Drosophila melanogaster lt (Vacuolar protein sorting-associated protein 41 homolog)

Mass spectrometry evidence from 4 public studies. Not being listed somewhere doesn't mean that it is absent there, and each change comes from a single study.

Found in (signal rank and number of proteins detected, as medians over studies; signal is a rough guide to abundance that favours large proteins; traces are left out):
* prepupa — no. 4800 of 6900 (1 study)

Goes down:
* Fl(2)d knockdown vs lacZ control knockdown [Drosophila S2R+ cells]: 2.3-fold (n=4)

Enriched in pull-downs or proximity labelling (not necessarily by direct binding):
* active TurboID-Rab2 Q65L vs inactive TurboID-Rab2 S20N [streptavidin pull-downs of biotinylated proteins from flies with pan-neuronal expression of TurboID-Rab2]: 11-fold (n=4)
* UV crosslinked vs non-crosslinked [oligo-dT polyA+ RNA pull-downs from Drosophila S2 cells]: quantified only in UV (n=3)